Title: Phosphomannomutase (PADG_03943) in Paracoccidioides brasiliensis

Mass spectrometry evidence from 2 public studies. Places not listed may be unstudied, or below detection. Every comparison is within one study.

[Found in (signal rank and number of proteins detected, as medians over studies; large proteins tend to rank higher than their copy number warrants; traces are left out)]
• cultured cells  rank 350 of 1800 (1 study)
• yeast cells  rank 320 of 1200 (1 study)

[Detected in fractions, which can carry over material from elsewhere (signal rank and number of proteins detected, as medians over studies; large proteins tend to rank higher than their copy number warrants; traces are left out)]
• cultured cells, extracellular vesicles  rank 180 of 660 (1 study)